## Plasmodium falciparum PF3D7_0926500 (Tetratricopeptide repeat protein, putative)

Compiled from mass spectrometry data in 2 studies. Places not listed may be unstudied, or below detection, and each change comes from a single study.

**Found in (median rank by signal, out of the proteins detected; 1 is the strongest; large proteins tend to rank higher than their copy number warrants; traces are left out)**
- cultured cells  #840 of 4100 (1 study)
- gametocytes  #1600 of 4300 (1 study)
- asexual blood stage (Plasmodium falciparum with Homo sapiens)  #3600 of 5900 (1 study)

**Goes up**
- Plasmodium falciparum parasites in cultured human red blood cells, whole cell lysate; GID2 knockout vs wild type: 1.8-fold (n=5)

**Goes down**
- Plasmodium falciparum gametocytes in cultured human red blood cells; GD1 knockout vs wild type, day 5: 1.7-fold (n=5)